== CLOCK chromatin immunoprecipitation versus IgG control in mouse lung at ZT7 ==

Sheared chromatin from formaldehyde-crosslinked lungs of C57BL/6N mice collected at ZT7 was immunoprecipitated with an anti-CLOCK antibody or with non-specific IgG. CLOCK and BMAL1 together form the transcriptional activator of the circadian clock. Proteins enriched over the IgG control are candidates for chromatin-associated CLOCK complexes.

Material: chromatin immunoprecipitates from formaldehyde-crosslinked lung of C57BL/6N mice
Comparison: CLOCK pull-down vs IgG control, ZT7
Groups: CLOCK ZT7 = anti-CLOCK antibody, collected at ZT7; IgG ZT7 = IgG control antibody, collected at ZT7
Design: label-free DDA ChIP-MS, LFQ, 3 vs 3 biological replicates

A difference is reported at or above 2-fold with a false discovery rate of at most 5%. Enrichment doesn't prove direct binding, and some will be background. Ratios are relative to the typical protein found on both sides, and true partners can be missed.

Of 2052 proteins compared, 87 were enriched.

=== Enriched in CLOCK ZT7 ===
Jcad – Junctional cadherin 5-associated protein; 18×, 3/3 agree
Ncoa5 – Nuclear receptor coactivator 5; 12×, 3/3 agree
Dazap1 – DAZ-associated protein 1; 7.7×, 3/3 agree
Nono – Non-POU domain-containing octamer-binding protein; 7×, 3/3 agree
Sfpq – Splicing factor, proline- and glutamine-rich; 6.9×, 3/3 agree
Srbd1 – S1 RNA-binding domain-containing protein 1; 6.6×, 3/3 agree
Znf326 – DBIRD complex subunit ZNF326; 6.5×, 3/3 agree
Rbm14 – RNA-binding protein 14; 5.8×, 3/3 agree
Pspc1 – Paraspeckle component 1; 5.5×, 3/3 agree
Nars1 – Asparagine--tRNA ligase, cytoplasmic; 5.3×, 3/3 agree
Cav2 – Caveolin-2; 4.3×, 3/3 agree
Coq8a – Atypical kinase COQ8A, mitochondrial; 4×, 3/3 agree
Myzap – Myocardial zonula adherens protein; 3.9×, 3/3 agree
Tjp1 – Zona occludens protein 1; 3.9×, 3/3 agree
Esam – Endothelial cell-selective adhesion molecule; 3.8×, 3/3 agree
Ylpm1 – YLP motif-containing protein 1; 3.5×, 3/3 agree
Magi3 – Membrane-associated guanylate kinase, WW and PDZ domain-containing protein 3; 3.3×, 3/3 agree
Tial1 – Nucleolysin TIAR; 3.3×, 3/3 agree
Akap8 – A-kinase anchor protein 8; 2.9×, 3/3 agree
Fubp3 – Far upstream element (FUSE) binding protein 3; 2.9×, 3/3 agree
Khdrbs1 – KH domain-containing, RNA-binding, signal transduction-associated protein 1; 2.8×, 3/3 agree
Utp18 – U3 small nucleolar RNA-associated protein 18 homolog; 2.7×, 2/2 agree
Hnrnph2 – Heterogeneous nuclear ribonucleoprotein H2; 2.6×, 3/3 agree
Ighg1 – Ig gamma-1 chain C region secreted form; 2.6×, 3/3 agree
Sf1 – Splicing factor 1; 2.6×, 3/3 agree
Hnrnpul1 – Heterogeneous nuclear ribonucleoprotein U-like protein 1; 2.4×, 3/3 agree
Hnrnpm – Heterogeneous nuclear ribonucleoprotein M; 2.4×, 3/3 agree
Ptbp3 – Polypyrimidine tract-binding protein 3; 2.4×, 3/3 agree
Tardbp – TAR DNA-binding protein 43; 2.4×, 3/3 agree
Tjp2 – Tight junction protein 2; 2.4×, 3/3 agree
Nudt21 – Cleavage and polyadenylation specificity factor subunit 5; 2.4×, 3/3 agree
Ddx17 – Probable ATP-dependent RNA helicase DDX17; 2.3×, 3/3 agree
Fubp1 – Far upstream element-binding protein 1; 2.3×, 3/3 agree
Myef2 – Myelin expression factor 2; 2.3×, 3/3 agree
Rbmxl1 – RNA binding motif protein, X-linked-like-1; 2.3×, 3/3 agree
Hnrnpab – Heterogeneous nuclear ribonucleoprotein A/B; 2.2×, 3/3 agree
G3bp2 – Ras GTPase-activating protein-binding protein 2; 2.2×, 3/3 agree
Ddx5 – Probable ATP-dependent RNA helicase DDX5; 2.2×, 3/3 agree
Hnrnpa0 – Heterogeneous nuclear ribonucleoprotein A0; 2.2×, 3/3 agree
Dus3l – tRNA-dihydrouridine(47) synthase [NAD(P)(+)]-like; 2.2×, 2/2 agree
Ewsr1 – RNA-binding protein EWS; 2.2×, 3/3 agree
Matr3 – Matrin-3; 2.2×, 3/3 agree
Elavl1 – ELAV-like protein 1; 2.1×, 3/3 agree
Dhx9 – ATP-dependent RNA helicase A; 2.1×, 3/3 agree
Afdn – Afadin; 2.1×, 3/3 agree
Hnrnph1 – Heterogeneous nuclear ribonucleoprotein H; 2.1×, 3/3 agree
Hnrnpf – Heterogeneous nuclear ribonucleoprotein F; 2×, 3/3 agree
Fus – RNA-binding protein FUS; 2×, 3/3 agree

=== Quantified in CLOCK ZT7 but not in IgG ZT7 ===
Clock – Circadian locomoter output cycles protein kaput; 3/3 replicates
Angptl2 – Angiopoietin-related protein 2; 3/3 replicates
Atp5f1e – ATP synthase F(1) complex subunit epsilon, mitochondrial; 3/3 replicates
Slc25a12 – Electrogenic aspartate/glutamate antiporter SLC25A12, mitochondrial; 3/3 replicates
Derpc – Decreased expression in renal and prostate cancer protein; 3/3 replicates
Bcl9l – B-cell CLL/lymphoma 9-like protein; 3/3 replicates
Anp32b – Acidic leucine-rich nuclear phosphoprotein 32 family member B; 3/3 replicates
Taco1 – Translational activator of cytochrome c oxidase 1; 3/3 replicates
Anpep – Aminopeptidase N; 3/3 replicates
Npas2 – Neuronal PAS domain-containing protein 2; 3/3 replicates
Ndufa4 – Cytochrome c oxidase subunit NDUFA4; 3/3 replicates
Gsta4 – Glutathione S-transferase A4; 3/3 replicates
Rbm6 – RNA binding motif protein 6; 3/3 replicates
Ndufb11 – NADH dehydrogenase [ubiquinone] 1 beta subcomplex subunit 11, mitochondrial; 3/3 replicates
Cops2 – COP9 signalosome complex subunit 2; 3/3 replicates
Ighv4-1 – Ig heavy chain V region 441; 3/3 replicates
Vps29 – Vacuolar protein sorting-associated protein 29; 3/3 replicates
Mfap1b/Mfap1a – Microfibrillar-associated protein 1B; 3/3 replicates
Iqsec1 – IQ motif and SEC7 domain-containing protein 1; 3/3 replicates
Ddx56 – Probable ATP-dependent RNA helicase DDX56; 3/3 replicates
Bmal1 – Basic helix-loop-helix ARNT-like protein 1; 3/3 replicates
Pcbp3 – Poly(rC)-binding protein 3; 3/3 replicates
Acad8 – Isobutyryl-CoA dehydrogenase, mitochondrial; 3/3 replicates
Ndufb9 – NADH dehydrogenase [ubiquinone] 1 beta subcomplex subunit 9; 3/3 replicates
Irgm1 – Immunity-related GTPase family M protein 1; 3/3 replicates
Rnase4 – Ribonuclease 4; 3/3 replicates
Qdpr – Dihydropteridine reductase; 3/3 replicates
Letm1 – Mitochondrial proton/calcium exchanger protein; 3/3 replicates
Rbpj – Recombining binding protein suppressor of hairless; 3/3 replicates
Atp6v1g1 – V-type proton ATPase subunit G 1; 3/3 replicates
Acox1 – Peroxisomal acyl-coenzyme A oxidase 1; 3/3 replicates
Slc25a1 – Tricarboxylate transport protein, mitochondrial; 3/3 replicates
Slc27a2 – Long-chain fatty acid transport protein 2; 3/3 replicates
Aars1 – Alanine--tRNA ligase, cytoplasmic; 3/3 replicates
Acsf2 – Medium-chain acyl-CoA ligase ACSF2, mitochondrial; 3/3 replicates
Cpt1a – Carnitine O-palmitoyltransferase 1, liver isoform; 3/3 replicates
Cyp2a5/Cyp2a4 – Cytochrome P450 2A5; 3/3 replicates
Fah – Fumarylacetoacetase; 3/3 replicates
Gys2 – Glycogen [starch] synthase, liver; 3/3 replicates

CLOCK was absent from the IgG control. Many other enriched proteins are RNA-binding factors such as NONO, SFPQ, PSPC1, TDP-43, EWS and several hnRNPs. Such proteins can be co-precipitated through RNA or DNA bridges rather than direct contact.